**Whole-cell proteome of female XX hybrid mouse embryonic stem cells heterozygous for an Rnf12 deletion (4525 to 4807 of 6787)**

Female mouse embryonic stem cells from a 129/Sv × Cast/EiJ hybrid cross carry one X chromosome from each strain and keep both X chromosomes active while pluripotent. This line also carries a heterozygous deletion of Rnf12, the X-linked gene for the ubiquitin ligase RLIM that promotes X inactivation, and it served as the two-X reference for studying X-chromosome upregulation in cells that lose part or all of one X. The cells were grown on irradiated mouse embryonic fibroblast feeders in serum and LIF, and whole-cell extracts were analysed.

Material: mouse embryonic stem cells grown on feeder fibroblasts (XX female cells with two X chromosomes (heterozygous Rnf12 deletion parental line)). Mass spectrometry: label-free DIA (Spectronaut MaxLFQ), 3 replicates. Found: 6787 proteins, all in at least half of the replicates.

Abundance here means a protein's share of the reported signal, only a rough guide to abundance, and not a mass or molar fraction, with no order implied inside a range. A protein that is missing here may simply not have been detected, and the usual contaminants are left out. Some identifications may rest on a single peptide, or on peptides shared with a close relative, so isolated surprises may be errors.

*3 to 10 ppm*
gene	protein_id
8030462N17Rik	Q0VAW6
Abcb6	Q9DC29
Abi2	P62484
Acp2	P24638
Acsf3	Q3URE1
Acss1	Q99NB1
Acyp1	P56376
Adck1	Q9D0L4
Adissp	Q9D1K7
Adprs	Q8CG72
Akirin2	B1AXD8
Akt2	Q60823
Alcam	Q61490
Aldoc	P05063
Alg11	Q3TZM9
Ano6	Q6P9J9
Ap3s1	Q9DCR2
Ap3s2	Q8BSZ2
Arhgdib	Q61599
Arih1	Q9Z1K5
Arnt	P53762
Asf1b	Q9DAP7
Atp2c1	Q80XR2
Atp6v0a2	P15920
Atpaf2	Q91YY4
Atxn3	Q9CVD2
B3gnt7	Q8K0J2
Babam2	Q8K3W0
Bag5	Q8CI32
Bcap29	Q61334
Bcas3	Q8CCN5
Cacul1	Q8R0X2
Camsap1	A2AHC3
Capn1	O35350
Casc3	Q8K3W3
Ccdc167	Q9D162
Ccdc90b	Q8C3X2
Ccnl1	Q52KE7
Cd68	P31996
Cdc45	Q9Z1X9
Cenph	Q9QYM8
Cenps	Q9D084
Cep85	Q8BMK0
Cers5	Q9D6K9
Chid1	Q922Q9
Chmp5	Q9D7S9
Cnot7	Q60809
Cog3	E9QL65
Cog7	Q3UM29
Col4a2	P08122
Cr1l	Q64735
Cryz	P47199
Csk	P41241
Cul4a	Q3TCH7
Cxxc1	Q9CWW7
Dhx40	Q6PE54
Dock11	A2AF47
Dph5	Q9CWQ0
Dpysl5	Q9EQF6
Dtd2	Q8BHA3
Dus2	Q9D7B1
Eaf1	Q9D4C5
Edrf1	Q6GQV7
Efr3a	Q8BG67
ENSEMBL:ENSBTAP00000007350	ENSEMBL:ENSBTAP00000007350
Epc1	Q8C9X6
Eri1	Q7TMF2
Exd2	Q8VEG4
Exog	Q8C163
Fam241b	Q9D882
Fbxl19	Q6PB97
Fdx2	Q9CPW2
Flad1	Q8R123
Fnbp1	Q80TY0
Fnbp1l	Q8K012
Folr1	P35846
Frmd8	Q3UFK8
Fto	Q8BGW1
Fundc1	Q9DB70
Fzd7	Q61090
Gale	Q8R059
Ggh	Q9Z0L8
Gjb5	Q02739
Glce	Q9EPS3
Gli2	Q0VGT2
Glrx2	Q923X4
Gltp	Q9JL62
Gmeb1	Q9JL60
Gmeb2	P58929
Gorasp1	Q91X51
Gpat4	Q8K2C8
Gpatch8	A2A6A1
Gprc5a	Q8BHL4
Grk2	Q99MK8
Gsk3a	Q2NL51
H2-K1	P01901
Hddc2	Q3SXD3
Inip	Q3TXT3
Ints15	Q8BGA7
Irf2bp2	E9Q1P8
Kat14	Q8CID0
Kcmf1	Q80UY2
Kiaa2013	Q91X21
Kif1b	Q60575
Kif21a	Q9QXL2
Klc1	A0A5F8MPZ2
Kmt2c	Q8BRH4
Krt18	P05784
Lancl1	O89112
Ldb1	P70662
Lmf1	Q3U3R4
Lmtk2	Q3TYD6
Lypla2	Q9WTL7
Map2k3	O09110
Mapre2	Q8R001
Mastl	Q8C0P0
Mbtd1	Q6P5G3
Mcf2	Q8BLE2
Med10	Q9CXU0
Med11	Q9D8C6
Med18	Q9CZ82
Melk	Q61846
Mex3a	G3UYU0
Mical1	Q8VDP3
Mien1	Q9CQ86
Mis18a	Q9CZJ6
Mkrn2	Q9ERV1
Mllt1	Q9ERL0
Mon2	Q80TL7
Mpg	Q04841
Mrpl30	Q9D7N6
Mrpl53	Q9D1H8
Mrpl57	Q9CQF8
Msi1	Q61474
Mybl2	P48972
Mycbp2	Q7TPH6
Myo3b	Q1EG27
N4bp1	Q6A037
Ndrg3	Q9QYF9
Nenf	Q9CQ45
Nit1	Q8VDK1
Nlrp4f	L7N1W9
Nqo2	Q9JI75
Nsd2	Q8BVE8
Nup62cl	A2AG10
Ocrl	Q6NVF0
Oxsm	Q9D404
P33monox	Q9DBN4
Pbk	Q9JJ78
Pdp2	Q504M2
Pdpn	Q62011
Pea15	Q62048
Peak1	Q69Z38
Pef1	Q8BFY6
Pet117	P0DJF2
Phf21a	Q6ZPK0
Pip4k2c	Q91XU3
Pip5k1c	O70161
Plcb4	Q91UZ1
Plcd3	Q8K2J0
Plcg2	Q8CIH5
Plpp3	Q99JY8
Pms1	Q8K119
Pnisr	A2AJT4
Pnp2	Q9D8C9
Pphln1	Q8K2H1
Ppm1l	Q8BHN0
Pprc1	Q6NZN1
Prdm15	E9Q8T2
Prepl	Q8C167
Prpf39	E9QJV4
Psmb8	P28063
Ptgr2	Q8VDQ1
Q5XFZ0	Q5XFZ0
Q91WE4	Q91WE4
Q922M7	Q922M7
QNG1	G3X8U3
Qsox1	Q8BND5
Rab22a	P35285
Rab39b	Q8BHC1
Rab6b	P61294
Rabl6	Q5U3K5
Rbl2	Q64700
Rbm33	Q9CXK9
Rbm47	Q91WT8
Recql5	Q8VID5
Retsat	Q64FW2
Rnf138	Q9CQE0
Rnf17	Q99MV7
Rp2	Q9EPK2
Rpusd3	Q14AI6
Scyl1	Q9EQC5
Sdc4	O35988
Sdcbp	O08992
Selenok	Q9JLJ1
Sh3glb1	Q9JK48
Shq1	Q7TMX5
Six4	Q61321
Slc11a2	P49282
Slc27a2	O35488
Slc27a3	O88561
Slc30a1	Q60738
Slc35b2	Q91ZN5
Slc38a10	Q5I012
Slc39a11	Q8BWY7
Slc6a8	Q8VBW1
Slc7a6	Q8BGK6
Smarcal1	Q8BJL0
Snx17	Q8BVL3
Sp2	Q9D2H6
Spag5	Q7TME2
Spats2	Q8K1N4
Spice1	Q8C804
Spin2c	Q6NVE3
Spns1	Q8R0G7
Sqor	Q9R112
Stard3nl	Q9DCI3
Steep1	Q8VDP2
Stim1	P70302
Stk38	Q91VJ4
Sufu	Q9Z0P7
Suv39h2	Q9EQQ0
Syne4	Q8CII8
Taf11	Q99JX1
Tbcc	Q8VCN9
Tbce	Q8CIV8
Tcirg1	Q9JHF5
Tead1	P30051
Thap11	Q9JJD0
Tipin	Q91WA1
Tmem126b	Q9D1R1
Tmem256	Q5F285
Tprn	A2AI08
Trappc4	Q9ES56
Trim32	Q8CH72
Triobp	Q99KW3
Trip6	Q9Z1Y4
Trit1	Q80UN9
Tsc22d1	P62500
Tsen2	Q6P7W5
Tspan31/Tspan13	Q9CQ88
Tspan6	O70401
Ttc14	A0A8V5I5B0
Uba5	Q8VE47
Ube2r2	Q6ZWZ2
Ube2t	Q9CQ37
Ulk1	O70405
Uri1	Q3TLD5
Usp12	Q9D9M2
Usp42	B2RQC2
Utp14b	Q6EJB6
Uxt	Q9WTZ0
Vps13c	Q8BX70
Vrk3	Q8K3G5
Wdr11	Q8K1X1
Wdr37	Q8CBE3
Zbtb11	G5E8B9
Zbtb2	Q3V3W4
Zbtb8os	Q505B7
Zfp979	A2A799
Zfp984	A2A7A2
Zscan4f/Zscan4c	Q3URS2

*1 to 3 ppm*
gene_name	accession
Ankrd28	Q505D1
Arhgap17	Q3UIA2
Arhgap19	Q8BRH3
Cep43	Q66JX5
Dnm3	Q8BZ98
Erap1	Q9EQH2
Exoc5	Q3TPX4
Gykl1	Q8C635
Lars2	Q8VDC0
Manba	Q8K2I4
Map2k7	Q8CE90
Mapk1ip1l	Q8BH93
Mllt10	O54826
Nectin3	Q9JLB9
Ptpn12	P35831
Slc25a15	Q9WVD5
Slc29a2	Q61672
Strn4	P58404
Syne1	Q6ZWR6
Xrn1	P97789
Zgpat	Q8VDM1